## Extracellular vesicle proteins released by untreated human HT-29 colorectal cancer cells (rows 1–331 of 2318)

HT-29 colorectal cancer cells were cultured for 18 hours without lipopolysaccharide. Their conditioned medium was concentrated, and vesicles were pelleted at 100,000 g. The pellet is a crude extracellular vesicle fraction and serves as the untreated reference in a study of lipopolysaccharide effects on colorectal cancer secretion.

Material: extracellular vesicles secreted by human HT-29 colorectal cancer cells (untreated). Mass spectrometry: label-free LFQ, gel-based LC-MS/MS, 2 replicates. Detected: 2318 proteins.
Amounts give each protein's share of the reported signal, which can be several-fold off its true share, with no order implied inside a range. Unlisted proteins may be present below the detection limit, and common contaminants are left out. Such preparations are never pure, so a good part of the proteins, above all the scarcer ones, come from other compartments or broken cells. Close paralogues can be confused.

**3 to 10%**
gene_name	usual_location
ANXA2/ANXA2P2	secreted and extracellular space

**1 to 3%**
gene	usual_location
ACTN4	nucleus and cytoplasm
ATP1A1	cell membrane and basolateral cell membrane
ENO1	cytoplasm and cell membrane
GAPDH/GAPDHS	cytoplasm and cytosol
H2AC14/H2AC12/H2AC18/…	nucleus and chromosome
H2BC14/H2BC15/H2BC9/…	nucleus and chromosome
H3C15/H3-3A/H3-4/…	nucleus and chromosome
H4C1	nucleus and chromosome
HSP90AB1/HSP90AB3P	cytoplasm and melanosome
HSPA8	cytoplasm and melanosome
KRT18	nucleus and cytoplasm
MSN	cell membrane and cytoplasm
PKM/PKLR	cytoplasm and nucleus
YWHAZ	cytoplasm and melanosome

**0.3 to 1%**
gene	usual_location
AGRN	secreted and extracellular space
ALDOA	cytoplasm and myofibril
ANXA4	zymogen granule membrane
ANXA5	
BSG	melanosome and cell membrane
CD59	cell membrane and secreted
CD9	cell membrane and membrane
CFL1	nucleus and cytoplasm
CLIC1	nucleus and cytoplasm
CLSTN1	postsynaptic cell membrane and endoplasmic reticulum
CLTC	cytoplasmic vesicle membrane and membrane
CSE1L	cytoplasm and nucleus
CTNNA1/CTNNA3	cytoplasm and cytoskeleton
EEF1A1/EEF1A1P5	cytoplasm and nucleus
EEF2	cytoplasm and nucleus
EPCAM	lateral cell membrane and cell junction
FASN	cytoplasm and melanosome
FLNA	cytoplasm and cell cortex
FLNB	cytoplasm and cell cortex
GNAI2/GNAT1/GNAT2/…	cytoplasm and cytoskeleton
GNB2/GNB4/GNB3	cytoplasm and perinuclear region
GPI	cytoplasm and secreted
GSN/DNAI7	cytoplasm and cytoskeleton
HSP90AA1/HSP90AA2P/HSP90AA4P	nucleus and cytoplasm
HSPA1A	
HSPG2	secreted and extracellular space
IQGAP1	cell membrane and nucleus
ITGA6	cell membrane
ITGB4	cell membrane and cell junction
JUP	
LDHA	cytoplasm
LDHB/LDHC	cytoplasm and mitochondrion
LGALS3BP	secreted and extracellular space
LMNA	nucleus and nucleoplasm
LYZ	secreted
MYH9/ACIN1	cytoplasm and cytoskeleton
MYO1C	cytoplasm and nucleus
PDCD6IP	cytoplasm and cytosol
PDIA3	endoplasmic reticulum and melanosome
PGK1	cytoplasm and cytosol
PPIA/PPIAL4A/PPIAL4D	cytoplasm and secreted
PRDX1	cytoplasm and melanosome
RAC1	cell membrane and melanosome
RPS27A/UBA52	cytoplasm and nucleus
SDCBP	cell junction and focal adhesion
SLC1A5	cell membrane and melanosome
SLC2A1	cell membrane and melanosome
SLC3A2	apical cell membrane and cell membrane
TKT	
TPI1	cytoplasm
TUBB4B	cytoplasm and cytoskeleton
YWHAB	cytoplasm and melanosome
YWHAE	nucleus and cytoplasm
YWHAG	cytoplasm and cytosol

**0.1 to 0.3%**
gene	usual_location
ACTA1/ACTC1/ACTG2/…	cytoplasm and cytoskeleton
ACTN1	cytoplasm and cytoskeleton
AHCY	cytoplasm and melanosome
AHNAK	nucleus
ALDH1A1/ALDH1A2	cytoplasm and cytosol
ANXA1	nucleus and cytoplasm
ANXA11	cytoplasm and melanosome
ANXA3	
ANXA6	
APP	cell membrane and membrane
ATP1B1	cell membrane and apical cell membrane
ATP1B3	apical cell membrane and basolateral cell membrane
B2M	secreted and cell surface
CCT2	cytoplasm
CCT3	cytoplasm
CCT4	cytoplasm and melanosome
CCT5	cytoplasm and cytoskeleton
CCT6A	cytoplasm
CCT8	cytoplasm and cytoskeleton
CD151	cell membrane
CD63	cell membrane and lysosome
CDH1	cell junction and adherens junction
CENPF/VCAM1	cytoplasm and perinuclear region
CHMP2A	late endosome membrane and nucleus
CLIC4/CLIC2	cytoplasm and cytoskeleton
CTNND1	cell junction and adherens junction
CTSD	lysosome and melanosome
DYNC1H1	cytoplasm and cytoskeleton
EEF1G	
EHD1	recycling endosome membrane and early endosome membrane
EHD4	early endosome membrane and recycling endosome membrane
EIF4A1	cytoplasm and perinuclear region
EZR	apical cell membrane and cell projection
G6PD	cytoplasm and cytosol
GANAB	endoplasmic reticulum and Golgi
GDI2	cytoplasm and membrane
GNAI3	cytoplasm and cell membrane
GNAS	cell membrane
GNB1	
GRN	secreted and lysosome
GSTP1	cytoplasm and mitochondrion
H1-4	nucleus and chromosome
H1-5	nucleus and chromosome
H2AC6/H2AC25/H2AC4	nucleus and chromosome
HLA-A	cell membrane and endoplasmic reticulum
HNRNPA2B1	nucleus and nucleoplasm
HSP90B1/HSP90B2P	endoplasmic reticulum and sarcoplasmic reticulum lumen
HSPA5	endoplasmic reticulum and melanosome
HSPA6/HSPA7	
HSPD1	mitochondrion
IST1	cytoplasmic vesicle and cytoplasm
ITGA2	membrane
ITGB1	cell membrane and cell projection
KLK10	secreted
KPNB1	cytoplasm and nucleus
LGALS3	cytoplasm and nucleus
LGALS4	
MET	membrane and secreted
MMP7	secreted and extracellular space
MVP	cytoplasm and nucleus
MYL6	
MYO1D/MYO1G	cytoplasm and perikaryon
NIBAN2	cytoplasm and cytosol
NME2	cytoplasm and cell projection
NQO1	cytoplasm and cytosol
P4HB	endoplasmic reticulum and melanosome
PDCD6	endoplasmic reticulum and cytoplasmic vesicle
PDIA4	endoplasmic reticulum and melanosome
PFN1	cytoplasm and cytoskeleton
PGAM1/PGAM4/PGAM2	
PLEC	cytoplasm and cytoskeleton
PLOD3	rough endoplasmic reticulum and endoplasmic reticulum
PLP2	membrane
POTEE/POTEKP	
PPIB	virion and endoplasmic reticulum
PPP1CA	cytoplasm and nucleus
PRDX2	cytoplasm
PRKDC	nucleus and nucleolus
PSAP	lysosome and secreted
PTGFRN	endoplasmic reticulum and Golgi
PYGB	
QSOX1	Golgi and secreted
RAB10/RAB15	cytoplasmic vesicle membrane and Golgi
RAB11B/RAB11A	recycling endosome membrane and cytoplasmic vesicle
RAB1B/RAB1C	cytoplasm and membrane
RAB7A	cytoplasmic vesicle and phagosome membrane
RALB	cell membrane and midbody
RAN	nucleus and cytoplasm
RAP1B/RAP1BL	cell membrane and cytoplasm
RAP2B	recycling endosome membrane
RPL10/RPL10L	cytoplasm
RPL10A	cytoplasm
RPL13	cytoplasm
RPL3/RPL3L	nucleus and nucleolus
RPL4	cytoplasm
RPL7	cytoplasm
RPL7A	cytoplasm
RPS11	cytoplasm and nucleus
RPS3	cytoplasm and nucleus
RPS3A	cytoplasm and nucleus
RPS4X	cytoplasm and nucleus
RPS6	cytoplasm and nucleus
RPS8	cytoplasm and membrane
RPSA	cell membrane and cytoplasm
RRAS	cell membrane
S100A10	
S100A6	nucleus and cytoplasm
SFN	cytoplasm and nucleus
SLC16A1	cell membrane and basolateral cell membrane
SLC2A3/SLC2A14	cell membrane and perikaryon
SPINT1	secreted and cytoplasm
SPTAN1	cytoplasm and cytoskeleton
SPTBN1	cytoplasm and cytoskeleton
TAGLN2/TAGLN3	
TALDO1	nucleus and cytoplasm
TCP1	cytoplasm and cytosol
TFRC/TFR2	cell membrane and melanosome
TGFBI	secreted and extracellular space
TPM3	cytoplasm and cytoskeleton
TPP1	lysosome and melanosome
UBA1	cytoplasm and mitochondrion
VCP	cytoplasm and cytosol
VIL1/AVIL	cytoplasm and cytoskeleton
WDR1	cytoplasm and cytoskeleton
XRCC6	nucleus and chromosome
YWHAQ	cytoplasm

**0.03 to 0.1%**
gene	usual_location
AARS1	cytoplasm and nucleus
ACLY	cytoplasm and cytosol
ACTR2	cytoplasm and cytoskeleton
ADAM10	cell membrane and Golgi
AKR1B10	lysosome and secreted
ANXA13	apical cell membrane and cell membrane
AP2B1	cell membrane and membrane
APOE	secreted and extracellular space
ARF1/ARF3	Golgi and synapse
ARHGDIA	cytoplasm
ARPC2	cytoplasm and cytoskeleton
ATIC	cytoplasm and cytosol
BCAM	cell membrane
BROX	nucleus
CAND1/CAND2	cytoplasm and nucleus
CAP1/CAP2	cell membrane
CAPZB	cytoplasm and cytoskeleton
CCT7	cytoplasm
CD44	cell membrane and cell projection
CD82	cell membrane and cytoplasmic vesicle
CDC42/RHOJ/RHOQ	cell membrane and cytoplasm
CEMIP	nucleus and cytoplasm
CHMP4B	cytoplasm and cytosol
CLDN3/CLDN9/CLDN6	cell junction and tight junction
CLU	secreted and cytoplasm
CNP	membrane and melanosome
CRABP2	cytoplasm and endoplasmic reticulum
CST3	secreted
CTNNB1	cytoplasm and nucleus
CTSA	lysosome
CYFIP1	cytoplasm and perinuclear region
DARS1	cytoplasm and cytosol
DDB1	cytoplasm and nucleus
DHX9	nucleus and nucleoplasm
DIP2B	cell projection and dendrite
DPP3	cytoplasm and cytosol
DPP4	secreted and cell membrane
DSTN	
EIF5A/EIF5AL1/EIF5A2	cytoplasm and nucleus
EPHA2	cell membrane and cell projection
EPRS1	cytoplasm and cytosol
F11R	cell junction and tight junction
FAT1	cell membrane and nucleus
GARS1	cytoplasm and cell projection
GCNT3	Golgi
GFPT1	
GSTO1	cytoplasm and cytosol
H2BC21/H2BC3/H2BC17/…	nucleus and chromosome
HMGB1/HMGB1P1	nucleus and chromosome
HNRNPA1	nucleus and cytoplasm
HNRNPC/HNRNPCL1	nucleus
HNRNPK	cytoplasm and nucleus
HNRNPU	nucleus and chromosome
HSPA4	cytoplasm
HSPB1	cytoplasm and nucleus
HSPH1	cytoplasm
IDH1	cytoplasm and cytosol
ITGA3	cell membrane and cell projection
ITGAV	cell membrane and cell junction
KIF23	nucleus and cytoplasm
KLK6	secreted and nucleus
KRAS	cell membrane and endomembrane system
LCN2	secreted and cytoplasmic granule lumen
LSR	cell membrane and cell junction
MACROH2A1	nucleus and chromosome
MDH1	cytoplasm and cytosol
MIF	secreted and cytoplasm
MITD1	late endosome membrane and midbody
MYH14	
NCL	nucleus and nucleolus
NPEPPS/NPEPPSL1	cytoplasm and cytosol
NPM1	nucleus and nucleolus
PA2G4	cytoplasm and nucleus
PABPC1/PABPC3/PABPC5	cytoplasm and stress granule
PARK7	cell membrane and cytoplasm
PCBP1/PCBP4	nucleus and cytoplasm
PCNA	nucleus
PCSK9	cytoplasm and secreted
PEBP1	cytoplasm
PGD	cytoplasm
PLXNB2	cell membrane
PPA1	cytoplasm
PPP2R1A	cytoplasm and nucleus
PRDX6	cytoplasm and lysosome
PSMA6	cytoplasm and nucleus
PTK7	membrane and cell junction
PTPRK	cell junction and adherens junction
RAB35/RAB30/RAB37	cell membrane and membrane
RAB5C	cell membrane and early endosome membrane
RAB6A	Golgi and cytoplasmic vesicle
RACK1	cell membrane and cytoplasm
RALA	cell membrane and cleavage furrow
RHOA	cell membrane and cytoplasm
RPL14	cytoplasm
RPL15	cytoplasm
RPL17	cytoplasm
RPL18	cytoplasm and cytosol
RPL5	cytoplasm and nucleus
RPL8	cytoplasm
RPS12	cytoplasm and nucleus
RPS16	cytoplasm and nucleus
RPS18	cytoplasm
RPS2	cytoplasm and nucleus
RPS9	cytoplasm and nucleus
RRAS2	cell membrane and Golgi
RUVBL1	nucleus and nucleoplasm
RUVBL2	nucleus and nucleoplasm
S100A11	cytoplasm and nucleus
SDC4	membrane and secreted
SEPTIN2	cytoplasm and cytoskeleton
SEPTIN7/SEPTIN14	cytoplasm and chromosome
SEPTIN9	cytoplasm and cytoskeleton
SERPINB1/SERPINI2	secreted and cytoplasm
SERPINE1	secreted
SFPQ	nucleus and cytoplasm
SLC12A2/SLC12A1	basolateral cell membrane
SLC16A3	cell membrane and basolateral cell membrane
SLC7A5	apical cell membrane and cell membrane
SND1	cytoplasm and nucleus
SORD	mitochondrion and cell projection
SRI	cytoplasm and sarcoplasmic reticulum membrane
ST14	membrane
STIP1	cytoplasm and nucleus
SYNCRIP	cytoplasm and microsome
TARS1/TARS2	cytoplasm
TIMP1	secreted
TINAGL1	secreted
TOP1/TOP1MT	nucleus and nucleolus
TUBB/TUBB8B	cytoplasm and cytoskeleton
UBE2V1	nucleus
UGDH	
VCL	cell membrane and cell junction
VPS4B	late endosome membrane
XRCC5	nucleus and nucleolus
YES1/FGR	cell membrane and cytoplasm
YWHAH	

Vesicle-associated proteins are prominent, including annexins A2, A4 and A5, the tetraspanin CD9, syntenin-1, ALIX (PDCD6IP), basigin and integrin alpha-6. Core histones also rank high, which is common in high-speed pellets that co-sediment nucleosomal material.